Sus scrofa TXLNB (taxilin beta)

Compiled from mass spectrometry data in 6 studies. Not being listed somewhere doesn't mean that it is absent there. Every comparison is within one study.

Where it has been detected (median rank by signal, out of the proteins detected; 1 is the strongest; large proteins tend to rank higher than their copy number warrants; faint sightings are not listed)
  longissimus dorsi muscle: #520 of 5100 (1 study)
  fermented sausage (Sus scrofa with Lactococcus lactis): #440 of 1900 (1 study)
  right ventricle: #800 of 5000 (1 study)
  left ventricle: #830 of 5000 (1 study)
  left atrium: #970 of 5200 (1 study)
  right atrium: #970 of 5200 (1 study)
  skeletal muscle: #850 of 3000 (1 study)
  heart left ventricle: #820 of 2400 (2 studies, 790 to 850)

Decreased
  6 months vs 0 months old, small-body Lijiang pigs [longissimus dorsi muscle of small-body Lijiang pigs]: 1.6-fold (n=3)
  Duchenne muscular dystrophy model (DMD exon 52 deletion) vs wild type [skeletal muscle (tibialis cranialis) of 3.5-month-old pigs]: 1.5-fold (n=3)